# Mus musculus Ppa2, Inorganic pyrophosphatase 2, mitochondrial (entries 1 to 223 of 446)

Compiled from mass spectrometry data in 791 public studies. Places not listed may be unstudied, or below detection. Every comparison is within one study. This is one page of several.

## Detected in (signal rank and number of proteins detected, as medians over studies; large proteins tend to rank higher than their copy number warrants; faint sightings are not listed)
colon epithelium (Mus musculus with Citrobacter rodentium) [#330 of 6300 (1 study)]
kidney tubules [#360 of 6100 (2 studies, 330 to 380)]
KP-1 cells [#290 of 3600 (1 study)]
kidney [#330 of 4600 (29 studies, middle half 280 to 490)]
colon epithelial cells [#410 of 4700 (5 studies, 320 to 2600)]
mini-oocytes [#470 of 6000 (1 study)]
right ventricle [#440 of 4800 (4 studies, 300 to 940)]
plantaris muscle [#110 of 300 (1 study)]
left ventricle [#440 of 4700 (6 studies, 300 to 910)]
heart [#380 of 3300 (37 studies, middle half 320 to 430)]
midbrain [#480 of 5100 (1 study)]
kidney (Mus musculus with Mouse kidney parvovirus) [#310 of 2100 (1 study)]
heart infarct border zone [#380 of 2900 (1 study)]
cardiomyocytes [#280 of 1600 (4 studies, 230 to 410)]
intestinal epithelial cells [#610 of 7300 (1 study)]
kidney cortex [#300 of 1700 (2 studies, 280 to 330)]
brown adipose tissue [#460 of 3800 (12 studies, middle half 400 to 610)]
large intestine [#640 of 7300 (1 study)]
KPK cells [#470 of 3700 (1 study)]
heart left ventricle [#400 of 2500 (8 studies, middle half 350 to 440)]
diaphragm [#620 of 6100 (1 study)]
pancreatic epithelial cells [#600 of 5400 (1 study)]
hepatocytes [#550 of 3900 (5 studies, 390 to 1200)]
neural retina [#720 of 6200 (2 studies, 520 to 920)]
hippocampal CA pyramidal cell layer [#570 of 3800 (1 study)]
primary hepatocytes [#680 of 4900 (2 studies, 460 to 890)]
sperm [#630 of 4200 (3 studies, 500 to 780)]
cone photoreceptors [#340 of 1100 (1 study)]
cecum [#670 of 4200 (1 study)]
mIMCD-3 cells [#750 of 5100 (2 studies, 660 to 840)]
pancreatic cancer cells [#900 of 7100 (1 study)]
middle cerebral artery [#350 of 1100 (1 study)]
hepatoma cells [#1000 of 8600 (1 study)]
proximal colon [#860 of 5900 (1 study)]
forebrain [#770 of 4700 (2 studies, 610 to 930)]
adipose tissue [#910 of 6500 (1 study)]
muscle [#670 of 3500 (2 studies, 540 to 800)]
orthotopic ovarian tumor [#340 of 930 (1 study)]
renal proximal tubule cells [#520 of 2000 (1 study)]
round spermatids [#910 of 6100 (2 studies, 800 to 1000)]
rectus femoris muscle [#610 of 2700 (1 study)]
soleus muscle [#760 of 4200 (7 studies, 470 to 940)]
NSC-34 cells [#940 of 6300 (1 study)]
skeletal muscle fibers [#510 of 1800 (1 study)]
reprogrammed hepatocytes [#750 of 3800 (1 study)]
forebrain excitatory neurons [#830 of 4700 (1 study)]
spinal cord stem cell cultures [#870 of 4900 (1 study)]
liver [#830 of 4500 (96 studies, middle half 680 to 1000)]
cortex [#740 of 3400 (4 studies, 380 to 920)]
small cell lung cancer cells [#970 of 5700 (1 study)]
rod photoreceptors [#420 of 1100 (1 study)]
Purkinje cells [#680 of 2600 (1 study)]
epididymal white adipose tissue [#920 of 4800 (5 studies, 780 to 1700)]
distal colon [#1100 of 6000 (1 study)]
extensor digitorum longus muscle [#790 of 3400 (2 studies, 760 to 820)]
spleen T cells [#800 of 3300 (1 study)]
hypothalamus [#870 of 3900 (9 studies, middle half 750 to 1300)]
stomach [#1200 of 7700 (3 studies, 1000 to 2500)]
dentate gyrus granule cell layer [#860 of 3700 (1 study)]
cultured hippocampal neurons [#940 of 4400 (1 study)]
sublingual gland [#880 of 3900 (1 study)]
retina [#790 of 3100 (15 studies, middle half 670 to 900)]
striatum [#1000 of 4900 (10 studies, middle half 760 to 1400)]
pancreatic islets [#1100 of 5900 (5 studies, 1000 to 1700)]
microglia [#1100 of 6000 (9 studies, middle half 840 to 1600)]
LM3 cells [#1100 of 5800 (1 study)]
dorsal root ganglion [#1300 of 7900 (3 studies, 530 to 1900)]
ventral tegmental area [#850 of 3200 (1 study)]
glomerulus [#980 of 4200 (5 studies, 590 to 1400)]
brain [#1000 of 4400 (44 studies, middle half 790 to 1400)]
hematopoietic progenitor cells [#1200 of 6600 (1 study)]
Neuro-2a cells [#1300 of 6900 (3 studies, 980 to 1400)]
thalamus [#1100 of 5200 (2 studies, 830 to 1400)]
Y1 cells [#910 of 3400 (1 study)]
gonadal adipose tissue [#1300 of 6400 (1 study)]
gonadal white adipocytes [#1400 of 7600 (1 study)]
mixed forebrain culture [#930 of 3300 (1 study)]
pancreas [#1400 of 7400 (2 studies, 1300 to 1500)]
iKras PDAC cells [#1200 of 5100 (1 study)]
colon absorptive progenitor cells [#670 of 1600 (1 study)]
lung fibroblasts [#1400 of 7100 (1 study)]
submandibular gland [#1000 of 3900 (1 study)]
lung adenocarcinoma cells [#1200 of 5500 (1 study)]
spinal cord [#960 of 3400 (4 studies, 690 to 1800)]
cortical projection neurons [#630 of 1400 (1 study)]
intestinal organoids [#1100 of 4600 (3 studies, 1000 to 1400)]
cerebral cortex [#1200 of 4500 (15 studies, middle half 830 to 1300)]
testis [#1200 of 5200 (9 studies, middle half 1000 to 1300)]
hippocampus [#1100 of 4100 (46 studies, middle half 840 to 1300)]
cerebral microvessels [#830 of 2300 (1 study)]
skeletal muscle [#990 of 3300 (15 studies, middle half 800 to 1200)]
gastric epithelial cells [#1100 of 4400 (1 study)]
B16-F10 cells [#1500 of 7400 (1 study)]
colonic mucus [#680 of 1500 (1 study)]
spermatocytes [#1500 of 7000 (1 study)]
cerebellum [#1000 of 3500 (12 studies, middle half 730 to 1500)]
brain endothelial cells [#1200 of 4900 (4 studies, 720 to 1300)]
abscess interface (Mus musculus with Staphylococcus aureus) [#830 of 2200 (1 study)]
colon [#1000 of 3300 (12 studies, middle half 780 to 1300)]
liver-recruited macrophages [#1200 of 4600 (1 study)]
BV-2 cells [#1400 of 6100 (4 studies, 1100 to 2000)]
EpH4 cells [#770 of 1800 (1 study)]
tibialis anterior muscle [#810 of 2000 (3 studies, 550 to 920)]
marginal zone B cells [#1300 of 4900 (1 study)]
splenic marginal zone B cells [#1300 of 4900 (1 study)]
retinal progenitor cells [#1300 of 4700 (1 study)]
Ba/F3 cells [#1300 of 4900 (3 studies, 1200 to 1500)]
quadriceps muscle [#1000 of 3100 (3 studies, 850 to 1300)]
lung [#1300 of 5000 (21 studies, middle half 1300 to 2000)]
alveolar type 2 cells [#1100 of 3700 (1 study)]
Hoxb8 progenitor cells [#1300 of 4800 (1 study)]
podocytes [#1400 of 5500 (2 studies, 1300 to 1500)]
motor cortex [#860 of 2100 (1 study)]
pluripotent stem cells [#1600 of 7000 (1 study)]
corpus callosum [#1400 of 5100 (2 studies, 950 to 1800)]
colon enterocytes [#730 of 1500 (1 study)]
sciatic nerve [#1400 of 5500 (6 studies, 920 to 1900)]
colon crypt stem cells [#760 of 1600 (1 study)]
kidney abscess (Mus musculus with Staphylococcus aureus) [#880 of 2100 (1 study)]
caudate putamen [#740 of 1500 (1 study)]
pancreatic cancer organoids [#1400 of 5100 (1 study)]
GT1-7 cells [#1200 of 3700 (1 study)]
kidney medullary cells [#1300 of 4200 (1 study)]
subcutaneous adipose tissue [#1500 of 6200 (2 studies, 1500 to 1600)]
kidney glomerulus [#1800 of 8800 (1 study)]
thymus [#1700 of 7800 (3 studies, 820 to 2200)]
jejunum [#1500 of 5400 (3 studies, 1300 to 2500)]
CD4+ T cells [#1600 of 6100 (9 studies, middle half 1100 to 1900)]
Hoxb8-FL cells [#1000 of 2600 (1 study)]
intestine [#1600 of 6000 (4 studies, 1400 to 1600)]
peritoneal macrophages [#1700 of 6800 (1 study)]
gastrocnemius muscle [#1100 of 3100 (6 studies, 450 to 1400)]
astrocytes [#1700 of 6800 (2 studies, 260 to 3100)]
small intestine epithelium [#1300 of 4200 (2 studies, 1100 to 1500)]
left atrium [#1500 of 5300 (2 studies, 550 to 2400)]
ovary [#1700 of 6900 (2 studies, 1500 to 1900)]
CD8+ T cells [#1700 of 6500 (14 studies, middle half 1300 to 2400)]
prefrontal cortex [#1500 of 5600 (4 studies, 710 to 2200)]
glomeruli [#2000 of 9700 (1 study)]
primary myoblasts [#1500 of 5000 (2 studies, 1300 to 1700)]
splenic red pulp macrophages [#1700 of 6400 (1 study)]
full-grown oocytes [#1300 of 3800 (2 studies, 820 to 1800)]
pericytes [#1500 of 5000 (1 study)]
trachea [#750 of 1300 (1 study)]
IMG microglial cells [#1900 of 7700 (2 studies, 1600 to 2100)]
muscle-tendon junction [#1200 of 3400 (1 study)]
blood progenitor cells [#1900 of 8300 (1 study)]
cardiac outflow tract [#1700 of 6200 (1 study)]
small intestine [#1700 of 6000 (2 studies, 1300 to 2000)]
activated B cells [#1900 of 7800 (2 studies, 1400 to 2400)]
nucleus accumbens [#890 of 1700 (4 studies, 860 to 1100)]
MH22a cells [#1700 of 6300 (1 study)]
natural killer cells [#1500 of 4600 (2 studies, 1400 to 1600)]
ventral mesencephalon [#830 of 1500 (1 study)]
frontal cortex [#1400 of 4200 (3 studies, 650 to 1800)]
NCU10K cells [#1300 of 3600 (1 study)]
medial forebrain bundle [#840 of 1500 (1 study)]
naive CD8+ T cells [#1500 of 4700 (2 studies, 830 to 2200)]
lung tumor [#1500 of 5000 (2 studies, 1400 to 1700)]
spinal cord neural stem cells [#1600 of 5400 (1 study)]
embryonic stem cells [#1500 of 4900 (26 studies, middle half 1400 to 2100)]
blood basophils [#1300 of 3700 (1 study)]
spleen [#1800 of 7000 (10 studies, middle half 1600 to 2400)]
cortical astrocytes [#1800 of 6500 (1 study)]
oocytes and preimplantation embryos [#1100 of 2600 (1 study)]
preCFU-E bone marrow progenitors [#1500 of 4400 (1 study)]
visceral adipose tissue [#1800 of 6300 (2 studies, 1600 to 2000)]
MutuDC cells [#1800 of 6400 (1 study)]
immortalized bone marrow-derived macrophages [#1700 of 5700 (2 studies, 880 to 2500)]
spleen B cells [#1700 of 5900 (2 studies, 1500 to 1900)]
ileum [#1800 of 6100 (1 study)]
cortical cultures (Mus musculus with Human alphaherpesvirus 1) [#1400 of 4100 (1 study)]
Hoxb8-derived macrophages [#1600 of 5100 (2 studies, 1500 to 1800)]
right atrium [#1700 of 5500 (2 studies, 580 to 2800)]
cortico-hippocampal neurons [#1400 of 3800 (1 study)]
AML cells [#1700 of 5600 (1 study)]
small mesenteric artery [#750 of 1100 (1 study)]
paw skin [#1900 of 6900 (2 studies, 1900 to 2000)]
Paneth cells [#1600 of 4600 (1 study)]
medial prefrontal cortex [#1200 of 2400 (1 study)]
peritoneal exudate cells [#1600 of 4700 (1 study)]
aorta [#1500 of 4000 (4 studies, 1100 to 1800)]
subcutaneous white adipose tissue [#1900 of 6100 (3 studies, 1200 to 2100)]
liver sinusoidal endothelial cells [#1900 of 6500 (1 study)]
intestinal crypts [#1500 of 4100 (1 study)]
cortical neurons [#1800 of 5500 (7 studies, 1100 to 2400)]
hippocampal neurons [#2100 of 7300 (2 studies, 1800 to 2300)]
pre-B cells [#1300 of 3000 (2 studies, 890 to 1800)]
circle of Willis [#1500 of 4000 (1 study)]
flexor digitorum brevis muscle [#990 of 1700 (1 study)]
Paneth cells (Mus musculus with Salmonella enterica) [#1700 of 4600 (1 study)]
cortical cultures [#1600 of 4200 (1 study)]
mesangial cells [#1400 of 3500 (1 study)]
neural stem cells [#1500 of 3600 (4 studies, 400 to 3300)]
Hepa 1-6 cells [#1900 of 6100 (2 studies, 1800 to 2100)]
preMegE bone marrow progenitors [#1600 of 4200 (1 study)]
NIH-3T3 cells [#1700 of 4600 (8 studies, middle half 1400 to 2400)]
B cells [#2000 of 6000 (3 studies, 1300 to 2100)]
superior mesenteric artery [#1300 of 2400 (1 study)]
cultured microglia [#2200 of 7000 (1 study)]
triceps brachii muscle [#1100 of 2000 (1 study)]
thoracic aorta [#2300 of 7900 (1 study)]
activated splenocytes [#1800 of 5000 (1 study)]
colon (Mus musculus with Citrobacter rodentium) [#1800 of 4700 (1 study)]
bone marrow inflammatory monocytes [#2100 of 6700 (1 study)]
muscle stem cells [#2000 of 5900 (2 studies, 1200 to 2800)]
embryo head [#2300 of 7400 (1 study)]
lung tumor-derived cells [#1200 of 2000 (1 study)]
morula [#1800 of 4300 (2 studies, 1400 to 2200)]
reticulocytes [#1300 of 2500 (1 study)]
dentate gyrus [#1900 of 4700 (1 study)]
Hoxb8-derived neutrophils [#1700 of 3900 (1 study)]
olfactory bulb [#1700 of 3600 (3 studies, 960 to 1900)]
C2C12 myoblasts [#1100 of 1700 (1 study)]
gastruloids [#2000 of 5000 (1 study)]
RIL-175 cells [#1200 of 1900 (1 study)]
C2C12 cells [#2200 of 6100 (2 studies, 1900 to 2500)]
late 2-cell embryo [#2100 of 5200 (2 studies, 1900 to 2200)]
CT26 cells [#1300 of 2100 (1 study)]
N9 microglia [#2300 of 6300 (1 study)]
peritoneal mast cells [#2000 of 4700 (1 study)]
primary neurons [#2800 of 9200 (1 study)]
neuroblastoma tumor [#2600 of 8200 (2 studies, 1200 to 4000)]